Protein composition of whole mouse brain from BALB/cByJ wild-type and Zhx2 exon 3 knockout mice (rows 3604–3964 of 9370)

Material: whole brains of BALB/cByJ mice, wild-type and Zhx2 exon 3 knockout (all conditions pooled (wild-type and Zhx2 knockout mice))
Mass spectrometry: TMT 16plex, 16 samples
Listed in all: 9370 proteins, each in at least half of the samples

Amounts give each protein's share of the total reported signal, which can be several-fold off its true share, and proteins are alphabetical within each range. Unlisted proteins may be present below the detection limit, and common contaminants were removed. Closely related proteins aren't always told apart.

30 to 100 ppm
gene	name
Aass	Alpha-aminoadipic semialdehyde synthase, mitochondrial
Abca3	Phospholipid-transporting ATPase ABCA3
Abcc4	ATP-binding cassette sub-family C member 4
Abhd17b	Alpha/beta hydrolase domain-containing protein 17B
Acsl5	Long-chain-fatty-acid--CoA ligase 5
Adarb1	Double-stranded RNA-specific editase 1
Adcy3	Adenylate cyclase type 3
Adgrl2	Adhesion G protein-coupled receptor L2
Adissp	Adipose-secreted signaling protein
Agpat5	1-acyl-sn-glycerol-3-phosphate acyltransferase epsilon
Aldh1a2	Retinal dehydrogenase 2
Alyref	THO complex subunit 4
Anapc7	Anaphase-promoting complex subunit 7
Anp32b	Acidic leucine-rich nuclear phosphoprotein 32 family member B
Aox1	Aldehyde oxidase 1
Ap4e1	AP-4 complex subunit epsilon-1
Arf2	ADP-ribosylation factor 2
Arhgap12	Rho GTPase-activating protein 12
Arhgap25	Rho GTPase-activating protein 25
Arhgap31	Rho GTPase-activating protein 31
Arxes2/Arxes1	Adipocyte-related X-chromosome expressed sequence 2
Asph	Aspartyl/asparaginyl beta-hydroxylase
Atg12	Ubiquitin-like protein ATG12
Atox1	Copper transport protein ATOX1
Atp11b	Phospholipid-transporting ATPase IF
Atp5f1d	ATP synthase F(1) complex subunit delta, mitochondrial
Bag3	BAG family molecular chaperone regulator 3
Banf1	Barrier-to-autointegration factor
Bcas2	Pre-mRNA-splicing factor SPF27
Bckdk	Branched-chain alpha-ketoacid dehydrogenase kinase
Bicd1	Protein bicaudal D homolog 1
Bloc1s2	Biogenesis of lysosome-related organelles complex 1 subunit 2
Bmerb1	bMERB domain-containing protein 1
Borcs5	BLOC-1-related complex subunit 5
Bpnt2	Golgi-resident adenosine 3',5'-bisphosphate 3'-phosphatase
Brcc3	Lys-63-specific deubiquitinase BRCC36
Bsg	Basigin
Ca7	Carbonic anhydrase 7
Cacnb3	Voltage-dependent L-type calcium channel subunit beta-3
Cacng3	Voltage-dependent calcium channel gamma-3 subunit
Capza1	F-actin-capping protein subunit alpha-1
Carmil2	Capping protein, Arp2/3 and myosin-I linker protein 2
Casp3	Caspase-3
Cbr4	3-oxoacyl-[acyl-carrier-protein] reductase
Ccdc85a	Coiled-coil domain-containing protein 85A
Ccdc85c	Coiled-coil domain-containing protein 85C
Ccny	Cyclin-Y
Cd9	CD9 antigen
Cd99l2	CD99 antigen-like protein 2
Cdk11b	Cyclin-dependent kinase 11B
Celf4	CUGBP Elav-like family member 4
Cep131	Centrosomal protein of 131 kDa
Cep41	Centrosomal protein of 41 kDa
Ces1c	Carboxylesterase 1C
Cfh	Complement factor H
Cgnl1	Cingulin-like protein 1
Chkb	Choline/ethanolamine kinase
Chmp3	Charged multivesicular body protein 3
Chtop	Chromatin target of PRMT1 protein
Clec2l	C-type lectin domain family 2 member L
Clstn3	Calsyntenin-3
Cnot2	CCR4-NOT transcription complex subunit 2
Cnot4	CCR4-NOT transcription complex subunit 4
Cnst	Consortin
Cobll1	Cordon-bleu protein-like 1
Cog5	Conserved oligomeric Golgi complex subunit 5
Cog7	Conserved oligomeric Golgi complex subunit 7
Col12a1	Collagen alpha-1(XII) chain
Col6a2	Collagen alpha-2(VI) chain
Cope	Coatomer subunit epsilon
Coq5	2-methoxy-6-polyprenyl-1,4-benzoquinol methylase, mitochondrial
Cpne2	Copine-2
Cpne9	Copine-9
Cpox	Oxygen-dependent coproporphyrinogen-III oxidase, mitochondrial
Cpsf6	Cleavage and polyadenylation specificity factor subunit 6
Crabp1	Cellular retinoic acid-binding protein 1
Crk	Adapter molecule crk
Crnkl1	Crooked neck-like protein 1
Crtac1	Cartilage acidic protein 1
Csnk1g2	Casein kinase I isoform gamma-2
Cspg5	Chondroitin sulfate proteoglycan 5
Ctsa	Lysosomal protective protein
Ctsz	Cathepsin Z
Cttnbp2nl	CTTNBP2 N-terminal-like protein
Cyb5b	Cytochrome b5 type B
Cyth3	Cytohesin-3
Dap3	Small ribosomal subunit protein mS29
Dcaf7	DDB1- and CUL4-associated factor 7
Dcaf8	DDB1- and CUL4-associated factor 8
Ddc	Aromatic-L-amino-acid decarboxylase
Dennd10	DENN domain-containing protein 10
Dnajb11	DnaJ homolog subfamily B member 11
Dnajc16	DnaJ homolog subfamily C member 16
Doc2a	Double C2-like domain-containing protein alpha
Dpm1	Dolichol-phosphate mannosyltransferase subunit 1
Drp2	Dystrophin-related protein 2
Dvl3	Segment polarity protein dishevelled homolog DVL-3
Ecsit	Evolutionarily conserved signaling intermediate in Toll pathway, mitochondrial
Eif4e	Eukaryotic translation initiation factor 4E
Eloa	Elongin-A
Entpd1	Ectonucleoside triphosphate diphosphohydrolase 1
Entpd3	Ectonucleoside triphosphate diphosphohydrolase 3
Ep400	E1A-binding protein p400
Erap1	Endoplasmic reticulum aminopeptidase 1
Ercc4	DNA repair endonuclease XPF
Erlin1	Erlin-1
Ermp1	Endoplasmic reticulum metallopeptidase 1
Ero1a	ERO1-like protein alpha
F13a1	Coagulation factor XIII A chain
Faim2	Protein lifeguard 2
Fam234a	Protein FAM234A
Fbxo22	F-box only protein 22
Fgfr1	Fibroblast growth factor receptor 1
Fhip1b	FHF complex subunit HOOK-interacting protein 1B
Fnta	Protein farnesyltransferase/geranylgeranyltransferase type-1 subunit alpha
Frmd4a	FERM domain-containing protein 4A
Frmpd4	FERM and PDZ domain-containing protein 4
Fxr2	RNA-binding protein FXR2
Gabrb3	Gamma-aminobutyric acid receptor subunit beta-3
Galnt2	Polypeptide N-acetylgalactosaminyltransferase 2
Garnl3	GTPase-activating Rap/Ran-GAP domain-like protein 3
Gclm	Glutamate--cysteine ligase regulatory subunit
Gfod1	Glucose-fructose oxidoreductase domain-containing protein 1
Gigyf1	GRB10-interacting GYF protein 1
Glb1	Beta-galactosidase
Gmpr2	GMP reductase 2
Gnpat	Dihydroxyacetone phosphate acyltransferase
Golm2	Protein GOLM2
Golph3	Golgi phosphoprotein 3
Gosr1	Golgi SNAP receptor complex member 1
Gpt2	Alanine aminotransferase 2
Gsdme	Gasdermin-E
Gtf2f2	General transcription factor IIF subunit 2
Gtf3c2	General transcription factor 3C polypeptide 2
H2bu2/H2bc26	H2B.U histone 2
Hdac4	Histone deacetylase 4
Hivep2	Transcription factor HIVEP2
Hmgb2	High mobility group protein B2
Hspa14	Heat shock 70 kDa protein 14
Htra2	Serine protease HTRA2, mitochondrial
Ift140	Intraflagellar transport protein 140 homolog
Ift22	Intraflagellar transport protein 22 homolog
Ikbkb	Inhibitor of nuclear factor kappa-B kinase subunit beta
Il1rapl1	Interleukin-1 receptor accessory protein-like 1
Inpp4b	Type II inositol 3,4-bisphosphate 4-phosphatase
Irs2	Insulin receptor substrate 2
Itga6	Integrin alpha-6
Itih4	Inter alpha-trypsin inhibitor, heavy chain 4
Itpk1	Inositol-tetrakisphosphate 1-kinase
Jph4	Junctophilin-4
Kbtbd2	Kelch repeat and BTB domain-containing protein 2
Kcnd2	A-type voltage-gated potassium channel KCND2
Kcnd3	A-type voltage-gated potassium channel KCND3
Kctd8	BTB/POZ domain-containing protein KCTD8
Kif3c	Kinesin-like protein KIF3C
Krt18	Keratin, type I cytoskeletal 18
Lamtor3	Ragulator complex protein LAMTOR3
Larp4b	La-related protein 4B
Lgmn	Legumain
Lman2l	VIP36-like protein
Lsm14a	Protein LSM14 homolog A
Lyn	Tyrosine-protein kinase Lyn
Lzic	Protein LZIC
Macrod2	ADP-ribose glycohydrolase MACROD2
Maea	E3 ubiquitin-protein transferase MAEA
Map7	Ensconsin
Mapk8ip1	C-Jun-amino-terminal kinase-interacting protein 1
Mapk9	Mitogen-activated protein kinase 9
Mbnl2	Muscleblind-like protein 2
Mef2d	Myocyte-specific enhancer factor 2D
Memo1	Protein MEMO1
Mertk	Tyrosine-protein kinase Mer
Mib1	E3 ubiquitin-protein ligase MIB1
Miga1	Mitoguardin 1
Mlf2	Myeloid leukemia factor 2
Mlip	Muscular LMNA-interacting protein
Mrpl10	Large ribosomal subunit protein uL10m
Mrpl15	Large ribosomal subunit protein uL15m
Mrpl17	Large ribosomal subunit protein bL17m
Mrpl4	Large ribosomal subunit protein uL4m
Mrpl44	Large ribosomal subunit protein mL44
Mrpl45	Large ribosomal subunit protein mL45
Mrpl48	Large ribosomal subunit protein mL48
Mrpl58	Large ribosomal subunit protein mL62
Mrps25	Small ribosomal subunit protein mS25
Mrps30	Large ribosomal subunit protein mL65
Mrrf	Ribosome-recycling factor, mitochondrial
Msh2	DNA mismatch repair protein Msh2
Msi1	RNA-binding protein Musashi homolog 1
Msto1	Protein misato homolog 1
mt-Nd2	NADH-ubiquinone oxidoreductase chain 2
Mtarc2	Mitochondrial amidoxime reducing component 2
Mvk	Mevalonate kinase
Myg1	MYG1 exonuclease
Myl9	Myosin regulatory light polypeptide 9
N4bp3	NEDD4-binding protein 3
Nanp	N-acylneuraminate-9-phosphatase
Nat10	RNA cytidine acetyltransferase
Ncor1	Nuclear receptor corepressor 1
Ncstn	Nicastrin
Nde1	Nuclear distribution protein nudE homolog 1
Ndufa3	NADH dehydrogenase [ubiquinone] 1 alpha subcomplex subunit 3
Nek1	Serine/threonine-protein kinase Nek1
Nhsl2	NHS-like protein 2
Nrbf2	Nuclear receptor-binding factor 2
Nrbp1	Nuclear receptor-binding protein
Nt5e	5'-nucleotidase
Odf2	Outer dense fiber protein 2
Osbpl11	Oxysterol-binding protein-related protein 11
P4ha1	Prolyl 4-hydroxylase subunit alpha-1
Pafah1b3	Platelet-activating factor acetylhydrolase IB subunit alpha1
Palld	Palladin
Pals1	Protein PALS1
Pars2	Probable proline--tRNA ligase, mitochondrial
Pcbd2	Pterin-4-alpha-carbinolamine dehydratase 2
Pcdh18	Protocadherin 18
Pcdh19	Protocadherin-19
Pcid2	PCI domain-containing protein 2
Pcif1	mRNA (2'-O-methyladenosine-N(6)-)-methyltransferase
Pds5a	Sister chromatid cohesion protein PDS5 homolog A
Pex1	Peroxisomal ATPase PEX1
Pgam5	Serine/threonine-protein phosphatase PGAM5, mitochondrial
Pgrmc1	Membrane-associated progesterone receptor component 1
Phf2	Lysine-specific demethylase PHF2
Phlpp1	PH domain leucine-rich repeat-containing protein phosphatase 1
Pi4kb	Phosphatidylinositol 4-kinase beta
Pik3c2a	Phosphatidylinositol 4-phosphate 3-kinase C2 domain-containing subunit alpha
Pla2g6	85/88 kDa calcium-independent phospholipase A2
Plekha7	Pleckstrin homology domain-containing family A member 7
Plg	Plasminogen
Polr2e	DNA-directed RNA polymerases I, II, and III subunit RPABC1
Ppfibp1	Liprin-beta-1
Ppig	Peptidyl-prolyl cis-trans isomerase G
Ppil2	RING-type E3 ubiquitin-protein ligase PPIL2
Ppp1r16b	Protein phosphatase 1 regulatory inhibitor subunit 16B
Ppp2r5a	Serine/threonine-protein phosphatase 2A 56 kDa regulatory subunit alpha isoform
Ppp2r5b	Serine/threonine-protein phosphatase 2A 56 kDa regulatory subunit beta isoform
Ppp4r3a	Serine/threonine-protein phosphatase 4 regulatory subunit 3A
Prkg2	cGMP-dependent protein kinase 2
Prr7	Proline-rich protein 7
Ptpn2	Tyrosine-protein phosphatase non-receptor type 2
Ptpre	Receptor-type tyrosine-protein phosphatase epsilon
Q3TQI7	Splicing factor C9orf78 homolog
Rab15	Ras-related protein Rab-15
Rab2b	Ras-related protein Rab-2B
Rab33a	Ras-related protein Rab-33A
Rab9b	Ras-related protein Rab-9B
Rap2b	Ras-related protein Rap-2b
Rapgefl1	Rap guanine nucleotide exchange factor-like 1
Rasa2	Ras GTPase-activating protein 2
Rasgrp2	RAS guanyl-releasing protein 2
Rbm10	RNA-binding protein 10
Rbm17	Splicing factor 45
Rbm5	RNA-binding protein 5
Reps1	RalBP1-associated Eps domain-containing protein 1
Rpl36a	Large ribosomal subunit protein eL42
Rpl8	Large ribosomal subunit protein uL2
Rprd1a	Regulation of nuclear pre-mRNA domain-containing protein 1A
Rprd1b	Regulation of nuclear pre-mRNA domain-containing protein 1B
Rps12	Small ribosomal subunit protein eS12
Rps14	Small ribosomal subunit protein uS11
Rsbn1	Lysine-specific demethylase 9
Rundc3a	RUN domain-containing protein 3A
Ryr3	Ryanodine receptor 3
Sardh	Sarcosine dehydrogenase, mitochondrial
Sbno1	Protein strawberry notch homolog 1
Scamp3	Secretory carrier-associated membrane protein 3
Scg3	Secretogranin-3
Scn8a	Sodium channel protein type 8 subunit alpha
Sdf4	45 kDa calcium-binding protein
Sdr39u1	Epimerase family protein SDR39U1
Sec23b	Protein transport protein Sec23B
Sel1l	Protein sel-1 homolog 1
Selenoo	Protein adenylyltransferase SelO, mitochondrial
Senp7	Sentrin-specific protease 7
Sepsecs	O-phosphoseryl-tRNA(Sec) selenium transferase
Sgsm3	Small G protein signaling modulator 3
Shc3	SHC-transforming protein 3
Shd	SH2 domain-containing adapter protein D
Shf	SH2 domain-containing adapter protein F
Slc13a5	Na(+)/citrate cotransporter
Slc16a1	Monocarboxylate transporter 1
Slc25a15	Mitochondrial ornithine transporter 1
Slc25a36	Solute carrier family 25 member 36
Slc4a1	Band 3 anion transport protein
Slc7a14	Solute carrier family 7 member 14
Snrnp35	U11/U12 small nuclear ribonucleoprotein 35 kDa protein
Snrpa1	U2 small nuclear ribonucleoprotein A'
Sos2	Son of sevenless homolog 2
Spag1	Sperm-associated antigen 1
Spats2l	SPATS2-like protein
Spock1	Testican-1
Srp9	Signal recognition particle 9 kDa protein
Stam2	Signal transducing adapter molecule 2
Stk11	Serine/threonine-protein kinase STK11
Stx4	Syntaxin-4
Sun2	SUN domain-containing protein 2
Swap70	Switch-associated protein 70
Syap1	Synapse-associated protein 1
Syt11	Synaptotagmin-11
Sytl2	Synaptotagmin-like protein 2
Taok3	Serine/threonine-protein kinase TAO3
Tbc1d1	TBC1 domain family member 1
Tbc1d13	TBC1 domain family member 13
Tbc1d17	TBC1 domain family member 17
Tbc1d23	TBC1 domain family member 23
Tbc1d7	TBC1 domain family member 7
Tbcc	Tubulin-specific chaperone C
Tbl1xr1	F-box-like/WD repeat-containing protein TBL1XR1
Tdrp	Testis development-related protein
Tenm1	Teneurin-1
Them6	Protein THEM6
Thoc1	THO complex subunit 1
Tia1	Cytotoxic granule associated RNA binding protein TIA1
Timm8a1	Mitochondrial import inner membrane translocase subunit Tim8 A
Tlk1	Serine/threonine-protein kinase tousled-like 1
Tmem263	Transmembrane protein 263
Tmem33	Transmembrane protein 33
Tmem94	Transmembrane protein 94
Tmf1	TATA element modulatory factor
Tmod1	Tropomodulin-1
Tmsb10	Thymosin beta-10
Tmx2	Thioredoxin-related transmembrane protein 2
Tnks	Poly [ADP-ribose] polymerase tankyrase-1
Tnpo1	Transportin-1
Trappc1	Trafficking protein particle complex subunit 1
Trappc13	Trafficking protein particle complex subunit 13
Trappc2l	Trafficking protein particle complex subunit 2-like protein
Trappc3	Trafficking protein particle complex subunit 3
Trmt112	Multifunctional methyltransferase subunit TRM112-like protein
Trpv2	Transient receptor potential cation channel subfamily V member 2
Trrap	Transformation/transcription domain-associated protein
Tsc22d1	TSC22 domain family protein 1
Tsn	Translin
Tsnax	Translin-associated protein X
Ttc9	Tetratricopeptide repeat protein 9A
Tubg1	Tubulin gamma-1 chain
Tusc3	Dolichyl-diphosphooligosaccharide--protein glycosyltransferase subunit TUSC3
Txlna	Alpha-taxilin
Ube2e1	Ubiquitin-conjugating enzyme E2 E1
Ube2k	Ubiquitin-conjugating enzyme E2 K
Ubl4a	Ubiquitin-like protein 4A
Ubxn7	UBX domain-containing protein 7
Ufsp2	Ufm1-specific protease 2
Ulk3	Serine/threonine-protein kinase ULK3
Unc5c	Netrin receptor UNC5C
Uqcr10	Cytochrome b-c1 complex subunit 9
Uvrag	UV radiation resistance-associated protein
Vps37a	Vacuolar protein sorting-associated protein 37A
Vwa1	von Willebrand factor A domain-containing protein 1
Wars2	Tryptophan--tRNA ligase, mitochondrial
Washc3	WASH complex subunit 3
Wdr33	pre-mRNA 3' end processing protein WDR33
Wwc1	Protein KIBRA
Wwc2	Protein WWC2
Xpot	Exportin-T
Yes1	Tyrosine-protein kinase Yes
Ythdc1	YTH domain-containing protein 1
Ythdf1	YTH domain-containing family protein 1
Zc3h14	Zinc finger CCCH domain-containing protein 14
Zmynd11	Zinc finger MYND domain-containing protein 11